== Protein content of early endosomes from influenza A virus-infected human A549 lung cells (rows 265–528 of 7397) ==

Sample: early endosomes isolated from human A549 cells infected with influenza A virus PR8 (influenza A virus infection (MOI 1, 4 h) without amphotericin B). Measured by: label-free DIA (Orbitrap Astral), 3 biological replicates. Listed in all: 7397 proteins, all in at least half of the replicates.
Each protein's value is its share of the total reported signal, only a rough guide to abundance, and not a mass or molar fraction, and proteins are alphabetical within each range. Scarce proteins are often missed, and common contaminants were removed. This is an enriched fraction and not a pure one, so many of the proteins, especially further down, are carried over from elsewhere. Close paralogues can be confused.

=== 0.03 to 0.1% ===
Symbol	Accession	Protein name	Usual location
ABCC4	O15439	ATP-binding cassette sub-family C member 4	basolateral cell membrane and apical cell membrane
ACLY	P53396	ATP-citrate synthase	cytoplasm and cytosol
ACSL4	O60488	Long-chain-fatty-acid--CoA ligase 4	mitochondrion and peroxisome
ACTN1	P12814	Alpha-actinin-1	cytoplasm and cytoskeleton
ACTR2	P61160	Actin-related protein 2	cytoplasm and cytoskeleton
ACTR3	P61158	Actin-related protein 3	cytoplasm and cytoskeleton
ADAM17	P78536	Disintegrin and metalloproteinase domain-containing protein 17	cell membrane
AHCY	P23526	Adenosylhomocysteinase	cytoplasm and melanosome
AKR1C3	P42330	Aldo-keto reductase family 1 member C3	cytoplasm
ALDH3A2	P51648	Aldehyde dehydrogenase family 3 member A2	microsome membrane and endoplasmic reticulum
AP2A2	O94973	AP-2 complex subunit alpha-2	cell membrane and membrane
APLP1	P51693	Amyloid beta precursor like protein 1	cell membrane and cytoplasm
APP	P05067	Amyloid-beta precursor protein	cell membrane and membrane
ARF3	P61204	ADP-ribosylation factor 3	Golgi and cytoplasm
ARPC4	P59998	Actin-related protein 2/3 complex subunit 4	cytoplasm and cytoskeleton
ARPC5	O15511	Actin-related protein 2/3 complex subunit 5	cytoplasm and cytoskeleton
ATP2B4	P23634	Plasma membrane calcium-transporting ATPase 4	cell membrane and cell projection
ATP6V0A1	Q93050	V-type proton ATPase 116 kDa subunit a 1	cytoplasmic vesicle and clathrin-coated vesicle membrane
ATP6V1A	P38606	V-type proton ATPase catalytic subunit A	cytoplasm and cytosol
ATP6V1E1	P36543	V-type proton ATPase subunit E 1	apical cell membrane and cytoplasmic vesicle
ATP6V1G1	O75348	V-type proton ATPase subunit G 1	apical cell membrane
AXL	P30530	Tyrosine-protein kinase receptor UFO	cell membrane
B3GAT3	O94766	Galactosylgalactosylxylosylprotein 3-beta-glucuronosyltransferase 3	Golgi
B4GALT1	P15291	Beta-1,4-galactosyltransferase 1	Golgi and cell membrane
BAIAP2L1	Q9UHR4	BAR/IMD domain-containing adapter protein 2-like 1	cytoplasm and cytoskeleton
BPNT2	Q9NX62	Golgi-resident adenosine 3',5'-bisphosphate 3'-phosphatase	Golgi
CALD1	Q05682	Caldesmon	cytoplasm and cytoskeleton
CANT1	Q8WVQ1	Soluble calcium-activated nucleotidase 1	endoplasmic reticulum and Golgi
CAPZB	P47756	F-actin-capping protein subunit beta	cytoplasm and cytoskeleton
CASK	O14936	Peripheral plasma membrane protein CASK	nucleus and cytoplasm
CAVIN3	Q969G5	Caveolae-associated protein 3	cytoplasm and membrane
CCT2	P78371	T-complex protein 1 subunit beta	cytoplasm
CCT3	P49368	T-complex protein 1 subunit gamma	cytoplasm
CCT6A	P40227	T-complex protein 1 subunit zeta	cytoplasm
CCT7	Q99832	T-complex protein 1 subunit eta	cytoplasm
CD46	P15529	Membrane cofactor protein	cytoplasmic vesicle and secretory vesicle
CD55	P08174	Complement decay-accelerating factor	cell membrane and secreted
CDC42	P60953	Cell division control protein 42 homolog	cell membrane and cytoplasm
CDCP1	Q9H5V8	CUB domain-containing protein 1	cell membrane and secreted
CEACAM6	P40199	Cell adhesion molecule CEACAM6	cell membrane and apical cell membrane
CHMP6	Q96FZ7	Charged multivesicular body protein 6	endomembrane system and endosome membrane
CNPY2	Q9Y2B0	Protein canopy homolog 2	endoplasmic reticulum
CS	O75390	Citrate synthase, mitochondrial	mitochondrion
CSNK1G3	Q9Y6M4	Casein kinase I isoform gamma-3	cytoplasm
CSRP1	P21291	Cysteine and glycine-rich protein 1	nucleus
CTSA	P10619	Lysosomal protective protein	lysosome
CTSB	P07858	Cathepsin B	lysosome and melanosome
CTTN	Q14247	Src substrate cortactin	cytoplasm and cytoskeleton
CXADR	P78310	Coxsackievirus and adenovirus receptor	cell membrane and basolateral cell membrane
DAG1	Q14118	Dystroglycan 1	secreted and extracellular space
DCBLD2	Q96PD2	Discoidin, CUB and LCCL domain-containing protein 2	membrane
DDX17	Q92841	Probable ATP-dependent RNA helicase DDX17	nucleus and nucleolus
DDX5	P17844	Probable ATP-dependent RNA helicase DDX5	nucleus and nucleolus
DKFZp686J1372	A0A087WWU8	Tropomyosin 3	
DLG1	Q12959	Disks large homolog 1	cell membrane and basolateral cell membrane
DNAJC13	O75165	DnaJ homolog subfamily C member 13	early endosome and early endosome membrane
DPM1	O60762	Dolichol-phosphate mannosyltransferase subunit 1	endoplasmic reticulum
DPP7	Q9UHL4	Dipeptidyl peptidase 2	lysosome and cytoplasmic vesicle
DSTN	P60981	Destrin	
ECE1	P42892	Endothelin-converting enzyme 1	cell membrane
EEF1B2	P24534	Elongation factor 1-beta	
EEF2	P13639	Elongation factor 2	cytoplasm and nucleus
EIF4A1	P60842	Eukaryotic initiation factor 4A-I	cytoplasm and perinuclear region
EMC1	Q8N766	ER membrane protein complex subunit 1	endoplasmic reticulum
ERLIN2	O94905	Erlin-2	endoplasmic reticulum
ERO1A	Q96HE7	ERO1-like protein alpha	endoplasmic reticulum and Golgi
ERP44	Q9BS26	Endoplasmic reticulum resident protein 44	endoplasmic reticulum
ESYT1	Q9BSJ8	Extended synaptotagmin-1	endoplasmic reticulum and cell membrane
ESYT2	A0FGR8	Extended synaptotagmin-2	cell membrane and endoplasmic reticulum
F11R	Q9Y624	Junctional adhesion molecule A	cell junction and tight junction
FAM20B	O75063	Glycosaminoglycan xylosylkinase	Golgi
FASN	P49327	Fatty acid synthase	cytoplasm and melanosome
FKBP1A	P62942	Peptidyl-prolyl cis-trans isomerase FKBP1A	cytoplasm and cytosol
FKBP2	P26885	Peptidyl-prolyl cis-trans isomerase FKBP2	endoplasmic reticulum
FSCN1	Q16658	Fascin	cytoplasm and cytosol
GAA	P10253	Lysosomal alpha-glucosidase	lysosome
GALNT1	Q10472	Polypeptide N-acetylgalactosaminyltransferase 1	Golgi and secreted
GALNT12	Q8IXK2	Polypeptide N-acetylgalactosaminyltransferase 12	Golgi
GALNT7	Q86SF2	N-acetylgalactosaminyltransferase 7	Golgi
GBA1	P04062	Lysosomal acid glucosylceramidase	lysosome
GJA1	P17302	Gap junction alpha-1 protein	cell membrane and cell junction
GLA	P06280	Alpha-galactosidase A	lysosome
GLB1	P16278	Beta-galactosidase	lysosome and cytoplasm
GLG1	Q92896	Golgi apparatus protein 1	Golgi and cytoplasm
GNAI1	P63096	Guanine nucleotide-binding protein G(i) subunit alpha-1	nucleus and cytoplasm
GNAQ	P50148	Guanine nucleotide-binding protein G(q) subunit alpha	cell membrane and Golgi
GNS	P15586	N-acetylglucosamine-6-sulfatase	lysosome
GOLGA7	Q7Z5G4	Golgin subfamily A member 7	Golgi
GOLGB1	Q14789	Golgin subfamily B member 1	Golgi
GOLIM4	O00461	Golgi integral membrane protein 4	Golgi and endosome membrane
GOLM1	Q8NBJ4	Golgi membrane protein 1	Golgi
GPI	P06744	Glucose-6-phosphate isomerase	cytoplasm and secreted
GPRC5C	Q9NQ84	G-protein coupled receptor family C group 5 member C	cell membrane and cytoplasmic vesicle membrane
GPX8	Q8TED1	Probable glutathione peroxidase 8	membrane
GRAMD1A	Q96CP6	Protein Aster-A	endoplasmic reticulum and cell membrane
GSR	P00390	Glutathione reductase, mitochondrial	mitochondrion and cytoplasm
GSTP1	P09211	Glutathione S-transferase P	cytoplasm and mitochondrion
H1-4	P10412	Histone H1.4	nucleus and chromosome
H2AZ1/H2AZ2	P0C0S5	Histone H2A.Z	nucleus and chromosome
HAVCR1	Q96D42	Hepatitis A virus cellular receptor 1	cell membrane
HKDC1	Q2TB90	Hexokinase HKDC1	cytoplasm and mitochondrion
HMOX1	P09601	Heme oxygenase 1	endoplasmic reticulum
HNRNPA1	P09651	Heterogeneous nuclear ribonucleoprotein A1	nucleus and cytoplasm
HNRNPK	P61978	Heterogeneous nuclear ribonucleoprotein K	cytoplasm and nucleus
HNRNPU	Q00839	Heterogeneous nuclear ribonucleoprotein U	nucleus and chromosome
HSD17B12	Q53GQ0	Very-long-chain 3-oxoacyl-CoA reductase	endoplasmic reticulum
HSD17B4	P51659	Peroxisomal multifunctional enzyme type 2	peroxisome
HSPA1A/HSPA1B	P0DMV8	Heat shock 70 kDa protein 1A	cytoplasm and nucleus
HSPE1	P61604	10 kDa heat shock protein, mitochondrial	mitochondrion
HTRA2	O43464	Serine protease HTRA2, mitochondrial	mitochondrion and endoplasmic reticulum
INA	Q16352	Alpha-internexin	
ITGAV	P06756	Integrin alpha-V	cell membrane and cell junction
ITGB5	P18084	Integrin beta-5	cell membrane
KRT19	P08727	Keratin, type I cytoskeletal 19	
LAMA5	O15230	Laminin subunit alpha-5	secreted and extracellular space
LAMTOR1	Q6IAA8	Ragulator complex protein LAMTOR1	lysosome and late endosome membrane
LAMTOR4	Q0VGL1	Ragulator complex protein LAMTOR4	lysosome
LANCL1	O43813	Glutathione S-transferase LANCL1	cytoplasm and cell membrane
LDHB	P07195	L-lactate dehydrogenase B chain	cytoplasm and mitochondrion
LGALS8	O00214	Galectin-8	cytoplasmic vesicle and cytoplasm
LIN7C	Q9NUP9	Protein lin-7 homolog C	cell membrane and basolateral cell membrane
LMAN2L	Q9H0V9	VIP36-like protein	endoplasmic reticulum and Golgi
LRP10	Q7Z4F1	Low-density lipoprotein receptor-related protein 10	membrane and coated pit
M6PR	P20645	Cation-dependent mannose-6-phosphate receptor	lysosome
MDH1	P40925	Malate dehydrogenase, cytoplasmic	cytoplasm and cytosol
MET	P08581	Hepatocyte growth factor receptor	membrane and secreted
MFSD1	Q9H3U5	Lysosomal dipeptide transporter MFSD1	lysosome
MFSD5	Q6N075	Molybdate-anion transporter	cell membrane
MGAT2	Q10469	Alpha-1,6-mannosyl-glycoprotein 2-beta-N-acetylglucosaminyltransferase	Golgi
MGST1	P10620	Microsomal glutathione S-transferase 1	endoplasmic reticulum and mitochondrion
MTHFD1	P11586	C-1-tetrahydrofolate synthase, cytoplasmic	cytoplasm
MVP	Q14764	Major vault protein	cytoplasm and nucleus
MYL12B/MYL12A	O14950	Myosin regulatory light chain 12B	
MYL9	P24844	Myosin regulatory light polypeptide 9	cytoplasm and cytoskeleton
NAMPT	P43490	Nicotinamide phosphoribosyltransferase	nucleus and cytoplasm
NAPA	P54920	Alpha-soluble NSF attachment protein	cell membrane
NCL	P19338	Nucleolin	nucleus and nucleolus
NCSTN	Q92542	Nicastrin	membrane and cytoplasmic vesicle membrane
NME2	P22392	Nucleoside diphosphate kinase B	cytoplasm and cell projection
NOLC1	Q14978	Nucleolar and coiled-body phosphoprotein 1	nucleus and nucleolus
NPC1	O15118	NPC intracellular cholesterol transporter 1	late endosome membrane and lysosome
NQO1	P15559	NAD(P)H dehydrogenase [quinone] 1	cytoplasm and cytosol
NRP2	O60462	Neuropilin-2	membrane and secreted
NSF	P46459	Vesicle-fusing ATPase	cytoplasm
NUCB2	P80303	Nucleobindin-2	Golgi and membrane
PABPC1	P11940	Polyadenylate-binding protein 1	cytoplasm and stress granule
PAFAH1B1	P43034	Platelet-activating factor acetylhydrolase IB subunit beta	cytoplasm and cytoskeleton
PALS2	Q9NZW5	Protein PALS2	membrane
PCYOX1	Q9UHG3	Prenylcysteine oxidase 1	lysosome
PDCD6IP	Q8WUM4	Programmed cell death 6-interacting protein	cytoplasm and cytosol
PFKP	Q01813	ATP-dependent 6-phosphofructokinase, platelet type	cytoplasm
PGRMC2	O15173	Membrane-associated progesterone receptor component 2	membrane and nucleus
PI4K2A	Q9BTU6	Phosphatidylinositol 4-kinase type 2-alpha	Golgi and membrane raft
PKN2	Q16513	Serine/threonine-protein kinase N2	cytoplasm and nucleus
PKP3	Q9Y446	Plakophilin-3	nucleus and cell junction
PLCD3	Q8N3E9	1-phosphatidylinositol 4,5-bisphosphate phosphodiesterase delta-3	membrane and cytoplasm
PLOD2	O00469	Procollagen-lysine,2-oxoglutarate 5-dioxygenase 2	rough endoplasmic reticulum membrane
PLS3	P13797	Plastin-3	cytoplasm
PLXNB2	O15031	Plexin-B2	cell membrane
PODXL	O00592	Podocalyxin	apical cell membrane and cell projection
POR	P16435	NADPH--cytochrome P450 reductase	endoplasmic reticulum
PPIA	P62937	Peptidyl-prolyl cis-trans isomerase A	cytoplasm and secreted
PRDX4	Q13162	Peroxiredoxin-4	cytoplasm and endoplasmic reticulum
PRSS3	P35030	Trypsin-3	secreted
PSMA1	P25786	Proteasome subunit alpha type-1	cytoplasm and nucleus
PSMA6	P60900	Proteasome subunit alpha type-6	cytoplasm and nucleus
PTGFRN	Q9P2B2	Prostaglandin F2 receptor negative regulator	endoplasmic reticulum and Golgi
QSOX2	Q6ZRP7	Sulfhydryl oxidase 2	membrane and secreted
RAB21	Q9UL25	Ras-related protein Rab-21	endoplasmic reticulum and Golgi
RAB5A	P20339	Ras-related protein Rab-5A	cell membrane and early endosome membrane
RALB	P11234	Ras-related protein Ral-B	cell membrane and midbody
RCN1	Q15293	Reticulocalbin-1	endoplasmic reticulum
RDX	P35241	Radixin	cell membrane and cytoplasm
REEP5	Q00765	Receptor expression-enhancing protein 5	endoplasmic reticulum and sarcoplasmic reticulum membrane
RPL10	P27635	Large ribosomal subunit protein uL16	cytoplasm
RPL11	P62913	Large ribosomal subunit protein uL5	nucleus and nucleolus
RPL14	P50914	Large ribosomal subunit protein eL14	cytoplasm
RPL21	P46778	Large ribosomal subunit protein eL21	cytoplasm and cytosol
RPL24	P83731	Large ribosomal subunit protein eL24	cytoplasm
RPL35A	P18077	Large ribosomal subunit protein eL33	cytoplasm
RPL6	Q02878	Large ribosomal subunit protein eL6	cytoplasm and cytosol
RPL7	P18124	Large ribosomal subunit protein uL30	cytoplasm
RPL9	P32969	Large ribosomal subunit protein uL6	cytoplasm
RPN2	P04844	Dolichyl-diphosphooligosaccharide--protein glycosyltransferase subunit 2	endoplasmic reticulum
RPS10	P46783	Small ribosomal subunit protein eS10	cytoplasm and nucleus
RPS12	P25398	Small ribosomal subunit protein eS12	cytoplasm and nucleus
RPS15A	P62244	Small ribosomal subunit protein uS8	cytoplasm and nucleus
RPS16	P62249	Small ribosomal subunit protein uS9	cytoplasm and nucleus
RPS19	P39019	Small ribosomal subunit protein eS19	cytoplasm and nucleus
RPS20	P60866	Small ribosomal subunit protein uS10	cytoplasm
RPS27	P42677	Small ribosomal subunit protein eS27	cytoplasm and nucleus
RPS3	P23396	Small ribosomal subunit protein uS3	cytoplasm and nucleus
RPS3A	P61247	Small ribosomal subunit protein eS1	cytoplasm and nucleus
RPS4X	P62701	Small ribosomal subunit protein eS4, X isoform	cytoplasm and nucleus
RPSA	P08865	Small ribosomal subunit protein uS2	cell membrane and cytoplasm
RRAS	P10301	Ras-related protein R-Ras	cell membrane
RRAS2	P62070	Ras-related protein R-Ras2	cell membrane and Golgi
RRBP1	Q9P2E9	Ribosome-binding protein 1	endoplasmic reticulum
S100A4	P26447	Protein S100-A4	secreted and nucleus
SCAMP2	O15127	Secretory carrier-associated membrane protein 2	Golgi and recycling endosome membrane
SCAMP4	Q969E2	Secretory carrier-associated membrane protein 4	membrane
SCD	O00767	Stearoyl-CoA desaturase	endoplasmic reticulum
SEC11A	P67812	Signal peptidase complex catalytic subunit SEC11A	endoplasmic reticulum
SEC22B	O75396	Vesicle-trafficking protein SEC22b	endoplasmic reticulum and Golgi
SEPTIN9	Q9UHD8	Septin-9	cytoplasm and cytoskeleton
SERPINH1	P50454	Serpin H1	endoplasmic reticulum
SFN	P31947	14-3-3 protein sigma	cytoplasm and nucleus
SGPL1	O95470	Sphingosine-1-phosphate lyase 1	endoplasmic reticulum
SLC25A3	Q00325	Solute carrier family 25 member 3	mitochondrion
SLC29A1	Q99808	Equilibrative nucleoside transporter 1	basolateral cell membrane and apical cell membrane
SLC2A1	P11166	Solute carrier family 2, facilitated glucose transporter member 1	cell membrane and melanosome
SLC30A1	Q9Y6M5	Proton-coupled zinc antiporter SLC30A1	cell membrane and basolateral cell membrane
SLC35B2	Q8TB61	Adenosine 3'-phospho 5'-phosphosulfate transporter 1	Golgi
SLC39A6	Q13433	Zinc transporter ZIP6	cell membrane and cell projection
SLC49A4	Q96SL1	Solute carrier family 49 member 4	lysosome
SLC4A2	P04920	Anion exchange protein 2	apical cell membrane and basolateral cell membrane
SND1	Q7KZF4	Staphylococcal nuclease domain-containing protein 1	cytoplasm and nucleus
SNX3	O60493	Sorting nexin-3	early endosome and cytoplasmic vesicle
SOD1	P00441	Superoxide dismutase [Cu-Zn]	cytoplasm and nucleus
SPCS2	Q15005	Signal peptidase complex subunit 2	endoplasmic reticulum
SPECC1	Q5M775	Cytospin-B	nucleus and membrane
SPPL2A	Q8TCT8	Signal peptide peptidase-like 2A	late endosome membrane and lysosome
SPTAN1	Q13813	Spectrin alpha chain, non-erythrocytic 1	cytoplasm and cytoskeleton
SPTLC1	O15269	Serine palmitoyltransferase 1	endoplasmic reticulum
SRC	P12931	Proto-oncogene tyrosine-protein kinase Src	cell membrane and mitochondrion
SSR4	P51571	Translocon-associated protein subunit delta	endoplasmic reticulum
STEAP3	Q658P3	Metalloreductase STEAP3	endosome membrane
STIP1	P31948	Stress-induced-phosphoprotein 1	cytoplasm and nucleus
SURF4	O15260	Surfeit locus protein 4	endoplasmic reticulum and Golgi
SVIP	Q8NHG7	Small VCP/p97-interacting protein	membrane and smooth endoplasmic reticulum membrane
TAGLN2	P37802	Transgelin-2	
TCIRG1	Q13488	V-type proton ATPase 116 kDa subunit a 3	membrane
TCP1	P17987	T-complex protein 1 subunit alpha	cytoplasm and cytosol
TEX264	Q9Y6I9	Testis-expressed protein 264	endoplasmic reticulum and cytoplasmic vesicle
TGFBI	Q15582	Transforming growth factor-beta-induced protein ig-h3	secreted and extracellular space
TGM2	P21980	Protein-glutamine gamma-glutamyltransferase 2	cytoplasm and cytosol
TJP1	Q07157	Tight junction protein 1	cell membrane and cell junction
TM9SF1	O15321	Transmembrane 9 superfamily member 1	lysosome and cytoplasmic vesicle
TMED2	Q15363	Transmembrane emp24 domain-containing protein 2	cytoplasmic vesicle membrane and cytoplasmic vesicle
TMED3	Q9Y3Q3	Transmembrane emp24 domain-containing protein 3	endoplasmic reticulum and Golgi
TMED4	Q7Z7H5	Transmembrane emp24 domain-containing protein 4	endoplasmic reticulum
TMEM109	Q9BVC6	Voltage-gated monoatomic cation channel TMEM109	nucleus and endoplasmic reticulum
TMEM165	Q9HC07	Putative divalent cation/proton antiporter TMEM165	Golgi
TMEM33	P57088	Transmembrane protein 33	endoplasmic reticulum and melanosome
TPI1	P60174	Triosephosphate isomerase	cytoplasm
TSPAN3	O60637	Tetraspanin-3	membrane
TXN	P10599	Thioredoxin	nucleus and cytoplasm
TXNRD1	Q16881	Thioredoxin reductase 1, cytoplasmic	cytoplasm and nucleus
UTRN	P46939	Utrophin	postsynaptic cell membrane and cytoplasm
VAMP2	P63027	Vesicle-associated membrane protein 2	cytoplasmic vesicle and secretory vesicle
VAPA	Q9P0L0	Vesicle-associated membrane protein-associated protein A	endoplasmic reticulum and cell membrane
VDAC2	P45880	Non-selective voltage-gated ion channel VDAC2	mitochondrion and membrane
VPS26A	O75436	Vacuolar protein sorting-associated protein 26A	cytoplasm and endosome membrane
VPS29	Q9UBQ0	Vacuolar protein sorting-associated protein 29	cytoplasm and membrane
VTI1B	Q9UEU0	Vesicle transport through interaction with t-SNAREs homolog 1B	early endosome membrane and late endosome membrane
WDR1	O75083	WD repeat-containing protein 1	cytoplasm and cytoskeleton
XRCC6	P12956	X-ray repair cross-complementing protein 6	nucleus and chromosome
YBX1	P67809	Y-box-binding protein 1	cytoplasm and nucleus
YES1	P07947	Tyrosine-protein kinase Yes	cell membrane and cytoplasm
YWHAB	P31946	14-3-3 protein beta/alpha	cytoplasm and melanosome
YWHAE	P62258	14-3-3 protein epsilon	nucleus and cytoplasm
YWHAG	P61981	14-3-3 protein gamma	cytoplasm and cytosol
YWHAQ	P27348	14-3-3 protein theta	cytoplasm
ZFPL1	O95159	Zinc finger protein-like 1	Golgi